# Tekt5 Tektin-5 in Mus musculus

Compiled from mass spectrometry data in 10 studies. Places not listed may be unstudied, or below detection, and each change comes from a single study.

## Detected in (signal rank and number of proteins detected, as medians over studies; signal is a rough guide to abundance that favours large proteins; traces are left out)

  sperm: no. 110 of 4600 (2 studies, 28 to 200)
  testis: no. 840 of 3600 (5 studies, 60 to 1000)
  round spermatids: no. 3200 of 6100 (2 studies, 3100 to 3300)

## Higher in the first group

  sorted male germ cells from mouse testis; round spermatids vs late diplotene spermatocytes: 79-fold (n=3)

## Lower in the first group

  sperm from the cauda epididymis of 8-week-old male mice; Tmem232 knockout vs wild type: 2.5-fold (n=3)
  epididymal spermatozoa of adult C57BL/6J mice; Tekt5 knockout vs wild type: 15-fold (n=3)
  testis of 11-month-old male mice; human aromatase overexpression (AROM+) vs wild type: 2.8-fold (n=3)